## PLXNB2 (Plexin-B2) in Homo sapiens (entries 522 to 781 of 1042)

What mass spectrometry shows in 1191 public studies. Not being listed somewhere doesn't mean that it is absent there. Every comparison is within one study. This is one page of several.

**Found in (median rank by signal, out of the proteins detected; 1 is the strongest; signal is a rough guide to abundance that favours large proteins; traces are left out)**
* hippocampus | rank 2100 of 4200 (3 studies, 2000 to 2700)
* hepatic progenitor cells | rank 1900 of 3400 (1 study)
* HFFF2 cells (Homo sapiens with Human betaherpesvirus 5) | rank 2700 of 6800 (1 study)
* microglia | rank 2800 of 7200 (1 study)
* iPSC-derived neurons | rank 2800 of 6900 (5 studies, 1200 to 4000)
* QH cells | rank 2000 of 3500 (1 study)
* SU-DIPGXIII cells | rank 1700 of 2600 (1 study)
* limbal epithelial stem cells | rank 2100 of 4100 (1 study)
* entorhinal cortex | rank 2300 of 4800 (1 study)
* high-grade glioma | rank 2300 of 4600 (1 study)
* HD-MB03 cells | rank 2200 of 4300 (2 studies, 1400 to 3000)
* MAST109 cells | rank 3100 of 8700 (1 study)
* spleen | rank 1900 of 3200 (1 study)
* AC16 cells | rank 2700 of 6500 (2 studies, 2500 to 2900)
* LUHMES cells | rank 2300 of 4700 (2 studies, 2200 to 2400)
* liver endothelial cells | rank 3100 of 8400 (1 study)
* Huh-7 Lunet cells | rank 1800 of 2700 (1 study)
* trophoblast stem cells | rank 2500 of 5200 (2 studies, 1800 to 3100)
* skin tumor | rank 2800 of 6500 (1 study)
* AC16 cells (Homo sapiens with Severe acute respiratory syndrome coronavirus 2) | rank 2300 of 4400 (1 study)
* liver | rank 2400 of 4800 (17 studies, middle half 2000 to 2500)
* iPSC-derived endothelial cells | rank 2800 of 6700 (1 study)
* C3A cells | rank 2000 of 3400 (1 study)
* A375 cells | rank 2700 of 6200 (10 studies, middle half 2400 to 3800)
* right atrial appendage | rank 2200 of 3900 (1 study)
* OV231 cells | rank 2900 of 7200 (1 study)
* K029A cells | rank 2800 of 6600 (1 study)
* CA1 region of hippocampus | rank 2500 of 5300 (1 study)
* lung tumor | rank 2400 of 4700 (5 studies, 370 to 3500)
* PLB-985 cells | rank 2700 of 5900 (1 study)
* brainstem organoids | rank 1900 of 3000 (1 study)
* meibomian gland carcinoma cells | rank 2100 of 3800 (1 study)
* SNU-387 cells | rank 2800 of 6300 (2 studies, 2400 to 3200)
* mature monocyte-derived dendritic cells (Homo sapiens with human herpesvirus 2) | rank 2200 of 3800 (1 study)
* NBL-S cells | rank 2200 of 3900 (1 study)
* colon cancer cells | rank 2800 of 6100 (1 study)
* EGI-1 cells | rank 2700 of 5800 (1 study)
* medulla oblongata | rank 1900 of 2900 (1 study)
* teratoma | rank 2100 of 3400 (1 study)
* peripheral blood leukocytes | rank 2300 of 4100 (1 study)
* Mast97 cells | rank 3400 of 8700 (1 study)
* SW48 cells | rank 2100 of 3400 (1 study)
* LGG275 astrocytoma cells | rank 2600 of 5300 (1 study)
* Burkitt lymphoma tumor | rank 2500 of 4900 (1 study)
* skull | rank 2100 of 3300 (1 study)
* A549-ACE2 cells (Homo sapiens with Severe acute respiratory syndrome-related coronavirus) | rank 2700 of 5700 (1 study)
* DU145 cells | rank 2900 of 6200 (2 studies, 2700 to 3000)
* MM.1S cells | rank 2900 of 6400 (4 studies, 1600 to 3600)
* KCNR cells | rank 3400 of 8700 (1 study)
* exocrine pancreas | rank 2800 of 5800 (2 studies, 2600 to 3000)
* PeTa cells | rank 2200 of 3700 (1 study)
* peripheral blood AML blasts | rank 2700 of 5500 (1 study)
* oral squamous cell carcinoma | rank 2500 of 4600 (1 study)
* left ventricle | rank 2800 of 5600 (4 studies, 2200 to 4300)
* blood outgrowth endothelial cells | rank 3400 of 8300 (1 study)
* SK-HEP-1 cells | rank 2200 of 3600 (1 study)
* induced hepatocytes | rank 2800 of 5900 (1 study)
* substantia nigra | rank 2600 of 5000 (2 studies, 2600 to 2700)
* frontal cortex | rank 2400 of 4100 (3 studies, 1900 to 3100)
* NCI-H1975 cells | rank 2800 of 5500 (2 studies, 2000 to 3600)
* urinary bladder | rank 2500 of 4600 (1 study)
* NB4 cells | rank 2900 of 6000 (1 study)
* HEL cells | rank 2800 of 5500 (1 study)
* brain microvascular endothelial cells | rank 2800 of 5300 (3 studies, 2200 to 3700)
* KM12 cells | rank 2800 of 5500 (2 studies, 1600 to 4100)
* acute myeloid leukemia cells | rank 2500 of 4300 (1 study)
* OVSAHO cells | rank 2700 of 5000 (1 study)
* cardiac endothelial cells | rank 3500 of 8400 (1 study)
* HEK293A cells | rank 2600 of 4400 (1 study)
* HUVEC | rank 3100 of 6500 (5 studies, 1500 to 4100)
* iPSC-derived midbrain dopaminergic neurons | rank 3200 of 6800 (2 studies)
* Huh1 cells | rank 3000 of 5900 (2 studies, 2000 to 4000)
* iPSC-derived dopaminergic neurons | rank 3700 of 8800 (1 study)
* jejunal mucosa | rank 3200 of 6400 (1 study)
* premotor cortex | rank 2400 of 3700 (1 study)
* induced pluripotent stem cells | rank 3500 of 7800 (12 studies, middle half 2500 to 4200)
* H4 neuroglioma cells | rank 2300 of 3500 (1 study)
* aortic smooth muscle cells | rank 2900 of 5300 (1 study)
* T-REx-293 cells | rank 3400 of 7100 (2 studies, 2700 to 4100)
* NCI-H2030 cells | rank 3000 of 5600 (2 studies, 2800 to 3300)
* iPSC-derived midbrain progenitor cells | rank 3300 of 6700 (1 study)
* LPS141 cells | rank 3300 of 6600 (1 study)
* HAP1 cells | rank 3400 of 7100 (11 studies, middle half 2700 to 3900)
* fibroblasts (Homo sapiens with human cytomegalovirus) | rank 3300 of 6600 (1 study)
* HEK293T cells | rank 3300 of 6700 (22 studies, middle half 2700 to 4200)
* temporal cortex | rank 2800 of 4800 (2 studies, 2500 to 3200)
* lung endothelial cells | rank 3800 of 8500 (1 study)
* ileum | rank 2400 of 3500 (1 study)
* PANC-1 cells | rank 3600 of 7800 (3 studies, 3200 to 4000)
* kidney endothelial cells | rank 3800 of 8500 (1 study)
* A2780 cells | rank 3600 of 7600 (2 studies, 3000 to 4200)
* K562 cells | rank 3500 of 7000 (14 studies, middle half 2900 to 4200)
* MKL-1 cells (Homo sapiens with Merkel cell polyomavirus) | rank 2600 of 3900 (1 study)
* jejunal enterocytes | rank 3300 of 6200 (1 study)
* HEK293T cells (Homo sapiens with Severe acute respiratory syndrome coronavirus 2) | rank 3000 of 5200 (1 study)
* HCC1937 cells | rank 2700 of 4100 (1 study)
* epidermis of skin equivalent | rank 2500 of 3700 (1 study)
* rectal cancer | rank 2700 of 4000 (1 study)
* MelJuSo cells | rank 3500 of 6700 (1 study)
* interventricular septum | rank 3100 of 5400 (1 study)
* CD8+ CAR-T cells | rank 3400 of 6400 (1 study)
* QBI-293 cells | rank 3600 of 7000 (1 study)
* aortic endothelial cells | rank 4000 of 8600 (1 study)
* occipital cortex | rank 2600 of 3800 (1 study)
* H1299 cells | rank 3700 of 7500 (2 studies, 3300 to 4100)
* A375R cells | rank 3200 of 5600 (1 study)
* brain endothelial cells | rank 4000 of 8500 (1 study)
* MDA-MB-415 cells | rank 2800 of 4000 (1 study)
* NALM-6 cells | rank 3900 of 8100 (1 study)
* dentate gyrus | rank 3100 of 4900 (1 study)
* SK-MEL-147 cells | rank 3900 of 8000 (1 study)
* NCI-H660 cells | rank 4300 of 9500 (1 study)
* EA.hy926 cells | rank 4000 of 7900 (2 studies, 3800 to 4100)
* leukemic stem/progenitor cells | rank 4000 of 7800 (1 study)
* testis | rank 3400 of 5700 (1 study)
* germinal vesicle oocytes | rank 3500 of 6000 (1 study)
* dermal lymphatic endothelial cells | rank 3100 of 4600 (1 study)
* KG-1 cells | rank 3600 of 6000 (1 study)
* RPMI-8226 cells | rank 3800 of 6200 (2 studies, 3400 to 4100)
* Flp-In 293 cells | rank 4300 of 7700 (1 study)
* myocardium | rank 3800 of 6000 (1 study)
* double-positive cells | rank 3700 of 5800 (1 study)
* soleus muscle | rank 3800 of 5800 (1 study)
* MM6 cells | rank 3900 of 5900 (1 study)
* neurons | rank 3900 of 5800 (1 study)
* H460 cells | rank 4200 of 6500 (1 study)
* Jurkat cells | rank 4300 of 6900 (2 studies, 4100 to 4500)
* umbilical vein endothelial cells | rank 4000 of 5900 (3 studies, 2400 to 4200)
* mobilized peripheral blood CD34+ cells | rank 4900 of 8300 (1 study)
* endothelial colony forming cells | rank 5000 of 8300 (1 study)
* BLM cells | rank 5200 of 7700 (1 study)

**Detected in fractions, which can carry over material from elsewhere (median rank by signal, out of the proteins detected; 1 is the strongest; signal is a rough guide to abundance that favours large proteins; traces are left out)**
* pancreatic cancer cell lines, cell surface | rank 14 of 3600 (1 study)
* BV-173 cells, cell surface | rank 12 of 2500 (1 study)
* HFFF-TERT fibroblasts, cell surface | rank 20 of 1900 (2 studies, 18 to 22)
* SEM cells, cell surface | rank 23 of 2400 (1 study)
* BEL-1 cells, cell surface | rank 23 of 2300 (1 study)
* HaCaT cells, cell surface | rank 17 of 1100 (1 study)
* THP-1 cells, cell surface | rank 13 of 540 (1 study)
* B-ALL cell lines, cell surface | rank 17 of 750 (1 study)
* monocytes, cell surface | rank 14 of 500 (1 study)
* REH cells, cell surface | rank 30 of 2300 (1 study)
* RS4;11 cells, cell surface | rank 34 of 2600 (1 study)
* KOPN-8 cells, cell surface | rank 31 of 2100 (1 study)
* TOM-1 cells, cell surface | rank 35 of 2300 (1 study)
* N/TERT keratinocytes, cell surface | rank 40 of 2800 (1 study)
* BJAB cells, cell surface | rank 25 of 940 (1 study)
* plasma cells, cell surface | rank 57 of 3500 (1 study)
* kidney organoids, cell surface | rank 18 of 350 (1 study)
* iPSC-derived astrocytes, extracellular vesicles | rank 69 of 3600 (1 study)
* Caco-2 cells, membranes | rank 61 of 2600 (1 study)
* iPSC-derived astrocytes, extracellular vesicles (Homo sapiens with JC polyomavirus) | rank 78 of 3600 (1 study)
* EBV B lymphoblastoid cells, cell surface | rank 68 of 2700 (1 study)
* PANC-1 cells, cell surface | rank 50 of 1400 (1 study)
* Ewing sarcoma xenograft tumors, plasma membrane (Homo sapiens with Mus musculus) | rank 57 of 1800 (1 study)
* SUP-B15 cells, cell surface | rank 68 of 2300 (1 study)
* retinal pigment epithelium, mitochondria-enriched fraction | rank 94 of 4100 (1 study)
* myeloma cell lines, cell surface | rank 43 of 850 (1 study)
* HepG2 cells, mitochondria | rank 68 of 1700 (1 study)
* monocyte-derived macrophages, cell surface | rank 50 of 890 (1 study)
* T128 cells, cell surface | rank 91 of 2800 (1 study)
* pancreatic stellate cells, cell surface | rank 73 of 1800 (1 study)
* ARH-77 cells, cell surface | rank 88 of 2500 (1 study)
* HF-TERT fibroblasts, cell surface (Homo sapiens with human cytomegalovirus) | rank 76 of 1700 (1 study)
* OVCAR-8 cells, cell surface | rank 67 of 1300 (1 study)
* CD14+ monocytes, cell surface | rank 44 of 500 (1 study)
* SK-BR-3 cells, membranes | rank 98 of 2500 (1 study)
* trophectoderm stem cells, extracellular vesicles | rank 98 of 2300 (1 study)
* SH-SY5Y cells, cell surface | rank 100 of 2300 (1 study)
* LAPC-4 cells, extracellular vesicles | rank 160 of 5600 (1 study)
* glioma cells, extracellular vesicles | rank 70 of 980 (1 study)
* AMO-1 cells, cell surface | rank 120 of 2600 (3 studies)
* MT-2 cells, extracellular vesicles (Homo sapiens with human T-lymphotropic virus 1) | rank 62 of 570 (1 study)
* PANC-1 cells, extracellular vesicles | rank 130 of 2500 (1 study)
* BxPC-3 cells, extracellular vesicles (Homo sapiens with Rattus norvegicus) | rank 86 of 960 (1 study)
* MDA-MB-468 cells, culture medium | rank 140 of 2400 (1 study)
* MDA-MB-231 cells, cell surface | rank 37 of 170 (1 study)
* retina, RIPA buffer extract | rank 200 of 4600 (1 study)
* retina, lysis buffer extract | rank 200 of 4400 (1 study)
* HIPEC cells, extracellular vesicles | rank 150 of 2200 (1 study)
* A549 cells, early endosomes (Homo sapiens with Influenza A virus) | rank 290 of 7400 (1 study)
* PNT2 cells, membranes | rank 190 of 3000 (1 study)
* COLO 205 cells, extracellular vesicles | rank 170 of 2100 (1 study)
* fibroblasts, organelles | rank 320 of 6700 (1 study)
* A549 cells, late endosomes (Homo sapiens with Influenza A virus) | rank 330 of 7200 (1 study)
* fibroblasts, organelles (Homo sapiens with Murine respirovirus) | rank 320 of 6700 (1 study)
* MIA PaCa-2 cells, cell surface | rank 150 of 1300 (1 study)
* iPSC-derived astrocytes, culture medium | rank 230 of 3100 (1 study)
* HIPEC cells, extracellular vesicles (Homo sapiens with Human betaherpesvirus 5) | rank 200 of 2300 (1 study)
* trophectoderm stem cells, cell surface | rank 130 of 1000 (1 study)
* MOLM-14 cells, extracellular vesicles | rank 220 of 2800 (1 study)
* SW480 cells, extracellular vesicles | rank 170 of 1600 (2 studies, 130 to 220)
* HCT116 cells, membranes | rank 240 of 3100 (2 studies, 130 to 350)
* PC-3 cells, extracellular vesicles | rank 140 of 1000 (1 study)
* DiFi cells, supermeres | rank 140 of 1100 (2 studies, 100 to 190)
* HBEC34-KT cells, culture medium | rank 320 of 5000 (1 study)
* RPMI 8226 cells, cell surface | rank 250 of 2900 (2 studies, 220 to 270)
* HEK293 cells, culture medium | rank 170 of 1300 (1 study)
* carotid atherosclerotic plaque, extracellular vesicles | rank 150 of 980 (2 studies, 140 to 150)
* Caco-2 cells, extracellular vesicles | rank 200 of 1700 (1 study)
* MRC-5 cells, membranes | rank 250 of 2800 (1 study)
* cerebrospinal fluid, extracellular vesicles | rank 140 of 880 (2 studies, 50 to 230)
* B cells, cell surface (Homo sapiens with Human gammaherpesvirus 4) | rank 98 of 410 (1 study)
* myoblasts, membranes | rank 270 of 3000 (1 study)
* HCT116 cells, extracellular vesicles | rank 210 of 1800 (1 study)
* U2OS cells, mitochondria | rank 230 of 2100 (1 study)
* HT-29 cells, extracellular vesicles | rank 240 of 2300 (1 study)
* lung adenocarcinoma cell lines, membranes | rank 240 of 2200 (1 study)
* C91/PL cells, virions (Homo sapiens with Human T-lymphotropic virus 1) | rank 240 of 2100 (1 study)
* Huh7 cells, cytoplasm | rank 400 of 5700 (1 study)
* B cells, cell surface | rank 100 of 380 (1 study)
* L363 cells, cell surface | rank 290 of 3000 (1 study)
* MIA PaCa-2 cells, culture medium | rank 190 of 1100 (1 study)
* fibroblasts, culture medium | rank 210 of 1300 (1 study)
* placental mesenchymal stromal cells, extracellular vesicles | rank 180 of 880 (1 study)
* aortic valve, extracellular vesicles | rank 180 of 900 (1 study)
* ARPE-19 cells, extracellular vesicles | rank 250 of 1700 (1 study)
* pancreatic cancer cell lines, nucleus | rank 320 of 2800 (1 study)
* PANC-1 cells, culture medium | rank 230 of 1400 (2 studies, 210 to 260)
* HNSCC cell lines, culture medium | rank 340 of 3000 (1 study)
* cardiac progenitor cells, extracellular vesicles | rank 200 of 960 (2 studies, 140 to 260)
* ARPE-19 cells, early endosomes | rank 320 of 2600 (1 study)
* DOK cells, migrasomes | rank 310 of 2300 (1 study)
* rhabdomyosarcoma cells, membranes | rank 430 of 4500 (1 study)
* metastatic melanoma tissue, extracellular vesicles | rank 510 of 6000 (1 study)
* vascular smooth muscle cells, extracellular vesicles | rank 410 of 3900 (1 study)
* spinal cord, synaptoneurosomes | rank 500 of 5500 (1 study)
* 1411H cells, culture medium | rank 210 of 990 (1 study)
* Expi293F cells, extracellular vesicles | rank 370 of 2900 (1 study)
* SH-SY5Y cells, mitochondria | rank 370 of 3000 (1 study)
* H1299 cells, extracellular vesicles | rank 180 of 640 (1 study)
* MDA-MB-231 cells, extracellular vesicles | rank 280 of 1600 (4 studies, 160 to 370)
* cerebrospinal fluid, bead-enriched fraction | rank 210 of 880 (1 study)
* HEK293T cells, extracellular vesicles | rank 340 of 2300 (4 studies, 56 to 540)
* AsPC-1 cells, culture medium | rank 260 of 1300 (1 study)
* Caco-2 cells, culture medium | rank 340 of 2200 (1 study)
* Kelly cells, plasma membrane | rank 430 of 3400 (1 study)
* colorectal cancer organoids, culture medium | rank 460 of 3700 (1 study)
* T47D cells, mitochondria | rank 350 of 2100 (1 study)
* HEK293 cells, mitochondria | rank 550 of 5200 (4 studies, 440 to 1200)
* MCF-7 cells, extracellular vesicles | rank 340 of 2000 (1 study)
* BxPC-3 cells, extracellular vesicles | rank 470 of 3600 (2 studies, 92 to 850)
* fibroblasts, nucleus | rank 640 of 6600 (1 study)
* fibroblasts, mitochondria | rank 380 of 2300 (1 study)
* HaCaT cells, culture medium | rank 280 of 1200 (2 studies)
* fibroblasts, nucleus (Homo sapiens with Murine respirovirus) | rank 660 of 6600 (1 study)
* MCF10A cells, extracellular vesicles | rank 370 of 2100 (1 study)
* NLF cells, plasma membrane | rank 540 of 4300 (1 study)
* PLB-985 cells, extracellular vesicles | rank 330 of 1500 (1 study)
* MCF-12F cells, mitochondria | rank 390 of 2100 (1 study)
* SH-SY5Y cells, plasma membrane | rank 580 of 4600 (1 study)
* ascites, extracellular vesicles | rank 470 of 2900 (1 study)
* white matter, extracellular vesicles | rank 520 of 3500 (1 study)
* virions (Human betaherpesvirus 5 with Homo sapiens) | rank 470 of 2800 (1 study)
* SK-N-BE(2)-C cells, plasma membrane | rank 630 of 4900 (1 study)
* HEK293T cells, REEP5-positive ER membrane vesicles | rank 550 of 3700 (1 study)
* PLB-985 cells, extracellular vesicles (Homo sapiens with Aspergillus fumigatus) | rank 360 of 1500 (1 study)
* A431 cells, culture medium | rank 310 of 1100 (1 study)
* brain microvascular endothelial cells, extracellular vesicles | rank 360 of 1500 (2 studies, 300 to 430)
* glomerulus, cellular fraction | rank 460 of 2300 (1 study)
* HT-29 cells, culture medium | rank 440 of 2200 (1 study)